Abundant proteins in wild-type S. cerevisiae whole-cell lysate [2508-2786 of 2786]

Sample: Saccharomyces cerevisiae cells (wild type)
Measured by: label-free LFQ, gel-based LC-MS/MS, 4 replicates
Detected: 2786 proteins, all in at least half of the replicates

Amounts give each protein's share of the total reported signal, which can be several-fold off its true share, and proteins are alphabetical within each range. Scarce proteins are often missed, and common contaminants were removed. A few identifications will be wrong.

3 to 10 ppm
Symbol,Accession,Protein name
ADR1,P07248,Regulatory protein ADR1
APA2,P22108,"Diadenosine 5',5'''-P1,P4-tetraphosphate phosphorylase 2"
APM1,Q00776,AP-1 complex subunit mu-1-I
ARP6,Q12509,Actin-like protein ARP6
ASI1,P54074,ERAD-associated E3 ubiquitin-protein ligase ASI1
ATP16,Q12165,"ATP synthase subunit delta, mitochondrial"
AVT7,P40501,Vacuolar amino acid transporter 7
BEM1,P29366,Bud emergence protein 1
BIK1,P11709,Nuclear fusion protein BIK1
BOL3,P39724,BolA-like protein 3
BUD16,P39988,Putative pyridoxal kinase BUD16
BUD2,P33314,Inhibitory regulator protein BUD2/CLA2
BUD4,P47136,Bud site selection protein 4
CAF4,P36130,CCR4-associated factor 4
CAF40,P53829,Protein CAF40
CBP2,P03874,Cytochrome B pre-mRNA-processing protein 2
CBP3,P21560,"Protein CBP3, mitochondrial"
CDC24,P11433,Cell division control protein 24
CFT1,Q06632,Protein CFT1
CIT2,P08679,"Citrate synthase, peroxisomal"
CLP1,Q08685,mRNA cleavage and polyadenylation factor CLP1
COQ3,P27680,"Ubiquinone biosynthesis O-methyltransferase, mitochondrial"
COQ6,P53318,"Ubiquinone biosynthesis monooxygenase COQ6, mitochondrial"
COS1/COS8/COS5/…,P53822,Protein COS1
COX5A,P00424,"Cytochrome c oxidase subunit 5A, mitochondrial"
COX5B,P00425,"Cytochrome c oxidase subunit 5B, mitochondrial"
CPR8,P53728,Peptidyl-prolyl cis-trans isomerase CYP8
CSG2,P35206,Mannosyl phosphorylinositol ceramide synthase regulatory protein CSG2
CSN12,P47130,Cop9 signalosome complex subunit 12
CTO1,P25616,Cold tolerance protein 1
CUE3,P53137,RQC trigger complex subunit CUE3
CWC15,Q03772,Pre-mRNA-splicing factor CWC15
CWP1,P28319,Cell wall protein CWP1
DAD3,P69850,DASH complex subunit DAD3
DGK1,Q12382,CTP-dependent diacylglycerol kinase 1
DIA4,P38705,"Serine--tRNA ligase, mitochondrial"
DRN1,P53255,CWF19-like protein DRN1
DUF1,Q99247,DUB-associated factor 1
DUS4,Q06063,tRNA-dihydrouridine(20a/20b) synthase [NAD(P)+]
ECM25,P32525,Protein ECM25
EFM2,P38347,Protein-lysine N-methyltransferase EFM2
ERG28,P40030,Ergosterol biosynthetic protein 28
ERG29,P40207,Ergosterol biosynthesis protein 29
ESC1,Q03661,Silent chromatin protein ESC1
FAB1,P34756,1-phosphatidylinositol 3-phosphate 5-kinase FAB1
FHL1,P39521,Pre-rRNA-processing protein FHL1
FLC2,P39719,Flavin carrier protein 2
FZF1,P32805,Zinc finger protein FZF1
GDB1,Q06625,Glycogen debranching enzyme
GID7,P25569,GID complex subunit 7
GLE1,Q12315,mRNA export factor GLE1
GPN2,Q08726,GPN-loop GTPase 2
GYL1,Q04322,Probable GTPase-activating protein GYL1
HBN1,Q96VH4,Putative nitroreductase HBN1
HNT2,P49775,Bis(5'-adenosyl)-triphosphatase
HSV2,P50079,SVP1-like protein 2
IML1,P47170,Vacuolar membrane-associated protein IML1
IOC4,Q04213,ISWI one complex protein 4
IRA1,P18963,Inhibitory regulator protein IRA1
IWR1,Q07532,RNA polymerase II nuclear localization protein IWR1
JJJ1,P53863,J protein JJJ1
KCC4,P25389,Probable serine/threonine-protein kinase KCC4
KIN4,Q01919,Serine/threonine-protein kinase KIN4
KIP3,P53086,Kinesin-like protein KIP3
LAS21,P40367,GPI ethanolamine phosphate transferase 2
LCB5,Q06147,Sphingoid long chain base kinase 5
MAD2,P40958,Mitotic spindle checkpoint component MAD2
MAG2,Q06436,E3 ubiquitin-protein ligase MAG2
MAK10,Q02197,"N-alpha-acetyltransferase 35, NatC auxiliary subunit"
MDV1,P47025,Mitochondrial division protein 1
MED4,Q12343,Mediator of RNA polymerase II transcription subunit 4
MEF2,P39677,"Ribosome-releasing factor 2, mitochondrial"
MET4,P32389,Transcriptional activator of sulfur metabolism MET4
MGR3,Q04472,Mitochondrial inner membrane i-AAA protease supercomplex subunit MGR3
MNR2,P35724,Manganese resistance protein MNR2
MOG1,P47123,Nuclear import protein MOG1
MPC1,P53157,Mitochondrial pyruvate carrier 1
MPH1,P40562,ATP-dependent DNA helicase MPH1
MRP10,O75012,Small ribosomal subunit protein mS37
MRP49,P32388,Large ribosomal subunit protein mL61
MRPL16,P38064,Large ribosomal subunit protein uL16m
MRPL6,P32904,Large ribosomal subunit protein uL6m
MRPS16,Q02608,Small ribosomal subunit protein bS16m
MTQ2,Q03920,eRF1 methyltransferase catalytic subunit MTQ2
MUK1,Q02866,Protein MUK1
MXR2,P25566,Peptide methionine sulfoxide reductase 2
NCA2,Q12374,Nuclear control of ATPase protein 2
NCB2,Q92317,Negative cofactor 2 complex subunit beta
NUT2,Q06213,Mediator of RNA polymerase II transcription subunit 10
OAF1,P39720,Oleate-activated transcription factor 1
OCA5,P38738,Oxidant-induced cell-cycle arrest protein 5
ORC3,P54790,Origin recognition complex subunit 3
PBN1,P25580,Protein PBN1
PDR1,P12383,Transcription factor PDR1
PEX6,P33760,Peroxisomal ATPase PEX6
PIH1,P38768,Protein interacting with Hsp90 1
POF1,P25576,Nicotinamide mononucleotide adenylyltransferase
POL3,P15436,DNA polymerase delta catalytic subunit
POL32,P47110,DNA polymerase delta subunit 3
POP1,P41812,Ribonucleases P/MRP protein subunit POP1
POP6,P53218,Ribonucleases P/MRP protein subunit POP6
PPH3,P32345,Serine/threonine-protein phosphatase 4 catalytic subunit
PPZ1,P26570,Serine/threonine-protein phosphatase PP-Z1
PRI2,P20457,DNA primase large subunit
PRP3,Q03338,U4/U6 small nuclear ribonucleoprotein PRP3
PRP39,P39682,Pre-mRNA-processing factor 39
PRP4,P20053,U4/U6 small nuclear ribonucleoprotein PRP4
PSK2,Q08217,Serine/threonine-protein kinase PSK2
PST1,Q12355,Cell wall mannoprotein PST1
PUF2,Q12221,mRNA-binding protein PUF2
RAD52,P06778,DNA repair and recombination protein RAD52
RAD7,P06779,DNA repair protein RAD7
RBS1,Q05672,RNA-binding suppressor of PAS kinase protein 1
RDS3,Q06835,Pre-mRNA-splicing factor RDS3
RER2,P35196,Dehydrodolichyl diphosphate synthase complex subunit RER2
REX3,Q12090,RNA exonuclease 3
RGA2,Q06407,Rho-type GTPase-activating protein 2
RIC1,P40395,Guanine nucleotide exchange factor subunit RIC1
RIM20,Q12033,pH-response regulator protein palA/RIM20
RMD1,Q03441,Sporulation protein RMD1
RPB7,P34087,DNA-directed RNA polymerase II subunit RPB7
RPC31,P17890,DNA-directed RNA polymerase III subunit RPC7
RPM2,Q02773,"Ribonuclease P protein component, mitochondrial"
RPO41,P13433,"DNA-directed RNA polymerase, mitochondrial"
RRT14,P40470,Regulator of rDNA transcription protein 14
RSM10,Q03201,Small ribosomal subunit protein uS10m
RTC5,Q12108,Restriction of telomere capping protein 5
SAD1,P43589,Pre-mRNA-splicing factor SAD1
SAM3,Q08986,S-adenosylmethionine permease SAM3
SCW10,Q04951,Probable family 17 glucosidase SCW10
SDH5,Q08230,"Succinate dehydrogenase assembly factor 2, mitochondrial"
SDS3,P40505,Transcriptional regulatory protein SDS3
SEC11,P15367,Signal peptidase complex catalytic subunit SEC11
SET1,P38827,"Histone-lysine N-methyltransferase, H3 lysine-4 specific"
SET3,P36124,SET domain-containing protein 3
SGF73,P53165,SAGA complex subunit SGF73
SKT5,P34226,Chitin synthase regulator SKT5
SLM1,P40485,"Phosphatidylinositol 4,5-bisphosphate-binding protein SLM1"
SLM5,P25345,"Asparagine--tRNA ligase, mitochondrial"
SMD3,P43321,Small nuclear ribonucleoprotein Sm D3
SNF5,P18480,SWI/SNF chromatin-remodeling complex subunit SNF5
SNU23,Q12368,23 kDa U4/U6.U5 small nuclear ribonucleoprotein component
SNU71,P53207,U1 small nuclear ribonucleoprotein component SNU71
SNX41,Q04053,Sorting nexin-41
SPC19,Q03954,DASH complex subunit SPC19
SPC24,Q04477,Kinetochore protein SPC24
SPC34,P36131,DASH complex subunit SPC34
SPP41,P38904,Protein SPP41
SRP102,P36057,Signal recognition particle receptor subunit beta
STR3,P53101,Cystathionine beta-lyase
SWI1,P09547,SWI/SNF chromatin-remodeling complex subunit SWI1
TAF1,P46677,Transcription initiation factor TFIID subunit 1
TCM62,P38228,Mitochondrial chaperone TCM62
TDA1,Q03533,Serine/threonine-protein kinase TDA1
TDA9,Q04545,Probable transcription factor TDA9
TEL2,P53038,Telomere length regulation protein TEL2
TFB3,Q03290,RNA polymerase II transcription factor B subunit 3
TFC3,P34111,Transcription factor tau 138 kDa subunit
TGL3,P40308,Triacylglycerol lipase 3
TGL5,Q12043,Triacylglycerol lipase 5
THI20,Q08224,Hydroxymethylpyrimidine/phosphomethylpyrimidine kinase THI20
THP2,O13539,THO complex subunit THP2
TIP41,Q12199,Type 2A phosphatase activator TIP41
TMC1,Q08422,AN1-type zinc finger protein TMC1
TRE2,Q08693,Putative zinc metalloprotease TRE2
TRM12,Q04235,tRNA wybutosine-synthesizing protein 2
TRS33,Q99394,Trafficking protein particle complex subunit 33
UFE1,P41834,Syntaxin UFE1
ULP1,Q02724,Ubiquitin-like-specific protease 1
VAM3,Q12241,Syntaxin VAM3
VHR1,P40522,Transcription factor VHR1
VMA16,P23968,V-type proton ATPase subunit c''
VPS52,P39904,Vacuolar protein sorting-associated protein 52
VSB1,P53273,Vacuolar basic amino acid transporter VSB1
YBP2,P53169,YAP1-binding protein 2
YBR238C,P38330,"RNA-binding protein RMD9-like, mitochondrial"
YCG1,Q06680,Condensin complex subunit 3
YGL082W,P53155,Uncharacterized protein YGL082W
YHR122W,P38829,MIP18 family protein YHR122W
YIF1,P53845,Protein transport protein YIF1
YIH1,P25637,Protein IMPACT homolog
YIP5,P53108,Protein YIP5
YJL070C,P40361,Inactive deaminase YJL070C
YLL032C,Q07834,KH domain-containing protein YLL032C
YLR407W,Q06070,Uncharacterized protein YLR407W
YML6,P51998,Large ribosomal subunit protein uL4m
YMR1,P47147,Phosphoinositide 3-phosphatase
YMR124W,P39523,Uncharacterized protein YMR124W
YMR295C,Q03559,Uncharacterized protein YMR295C
YND1,P40009,Golgi apyrase
YNL011C,P53980,Uncharacterized protein YNL011C
YOS9,Q99220,Protein OS-9 homolog
YRF1-2/YRF1-6/YRF1-4/…,P40105,Y' element ATP-dependent helicase protein 1 copy 2
YSC84,P32793,Protein YSC84

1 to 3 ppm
Symbol,Protein id,Protein
ALR1,Q08269,Magnesium transporter ALR1
ARL3,Q02804,ADP-ribosylation factor-like protein 3
ATG13,Q06628,Autophagy-related protein 13
BRN1,P38170,Condensin complex subunit 2
CDC4,P07834,Cell division control protein 4
CDD1,Q06549,Cytidine deaminase
CHS2,P14180,Chitin synthase 2
CIN8,P27895,Kinesin-like protein CIN8
CMR1,Q12510,DNA damage-binding protein CMR1
CSI1,Q04368,Cop9 signalosome-interactor 1
CTM1,P38818,Cytochrome c lysine N-methyltransferase 1
CTP1,P38152,Tricarboxylate transport protein
CWC2,Q12046,Pre-mRNA-splicing factor CWC2
CYC3,P06182,Holocytochrome-c synthase
CYT1,P07143,"Cytochrome c1, heme protein, mitochondrial"
DGA1,Q08650,Diacylglycerol O-acyltransferase 1
EAF5,P39995,Chromatin modification-related protein EAF5
FAL1,Q12099,ATP-dependent RNA helicase FAL1
FMC1,P40491,"ATP synthase assembly factor FMC1, mitochondrial"
FMP10,P40098,Uncharacterized mitochondrial membrane protein FMP10
FMP40,Q08968,"Protein adenylyltransferase SelO, mitochondrial"
FUB1,P25659,Silencing boundary-establishment protein FUB1
GEF1,P37020,Anion/proton exchange transporter GEF1
GFD1,Q04839,mRNA transport factor GFD1
HDA3,Q06623,HDA1 complex subunit 3
HER1,Q12276,HMG2-induced ER-remodeling protein 1
HIR3,P47171,Histone transcription regulator 3
ICE2,P40499,Protein ICE2
JSN1,P47135,Protein JSN1
KIC1,P38692,Serine/threonine-protein kinase KIC1
KIN2,P13186,Serine/threonine-protein kinase KIN2
KTR6,P54070,Mannosyltransferase KTR6
MDL1,P33310,"ATP-dependent permease MDL1, mitochondrial"
MDS3,P53094,Negative regulator of sporulation MDS3
MED1,Q12321,Mediator of RNA polymerase II transcription subunit 1
MET17,P06106,Homocysteine/cysteine synthase
MGA2/SPT23,P40578,Protein MGA2
MIM2,Q3E798,Mitochondrial import protein 2
MIX23,P38162,Mitochondrial intermembrane space cysteine motif-containing protein MIX23
MMM1,P41800,Maintenance of mitochondrial morphology protein 1
MRH4,P53166,"ATP-dependent RNA helicase MRH4, mitochondrial"
MRPL50,P53724,Large ribosomal subunit protein bL9m
MSH3,P25336,DNA mismatch repair protein MSH3
MSO1,P53604,Protein MSO1
MST1,P07236,"Threonine--tRNA ligase, mitochondrial"
MTF1,P14908,Mitochondrial transcription factor 1
NQM1,P53228,Transaldolase NQM1
OCA4,P25366,Protein OCA4
ORC4,P54791,Origin recognition complex subunit 4
PAL1,Q05518,Protein PAL1
PCL6,P40038,PHO85 cyclin-6
PEX1,P24004,Peroxisomal ATPase PEX1
POP2,P39008,Poly(A) ribonuclease POP2
PRP45,P28004,Pre-mRNA-processing protein 45
PXR1,P53335,Protein PXR1
QDR2,P40474,Quinidine resistance protein 2
RAD27,P26793,Flap endonuclease 1
RFT1,P38206,Man(5)GlcNAc(2)-PP-dolichol translocation protein RFT1
RIM15,P43565,Serine/threonine-protein kinase RIM15
RNA15,P25299,mRNA 3'-end-processing protein RNA15
RNH203,Q12338,Ribonuclease H2 subunit C
RTT101,P47050,Cullin-8
SAC7,P17121,GTPase-activating protein SAC7
SAN1,P22470,Protein SAN1
SMC2,P38989,Structural maintenance of chromosomes protein 2
SRB5,P32585,Mediator of RNA polymerase II transcription subunit 18
STR2,P47164,Cystathionine gamma-synthase
TFC4,P33339,Transcription factor tau 131 kDa subunit
TOR2,P32600,Serine/threonine-protein kinase TOR2
UBP13,P38187,Ubiquitin carboxyl-terminal hydrolase 13
VNX1,P42839,Low affinity vacuolar monovalent cation/H(+) antiporter
YBR225W,P38321,Uncharacterized protein YBR225W
YDR131C,Q03899,F-box protein YDR131C
YDR222W,Q04925,SVF1-like protein YDR222W
YEL043W,P32618,Uncharacterized protein YEL043W
YLF2,P38746,Obg-like ATPase homolog
YNL193W,P53870,Uncharacterized protein YNL193W
YOR1,P53049,Oligomycin resistance ATP-dependent permease YOR1
YVC1,Q12324,Calcium channel YVC1
ZDS1,P50111,Protein ZDS1
ZIM17,P42844,Mitochondrial protein import protein ZIM17

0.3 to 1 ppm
Gene,Accession,Protein name
HAL9,Q12180,Halotolerance protein 9
TPO5,P36029,Polyamine transporter TPO5
TRS85,P46944,Trafficking protein particle complex III-specific subunit 85
YNL320W,P42840,Uncharacterized membrane protein YNL320W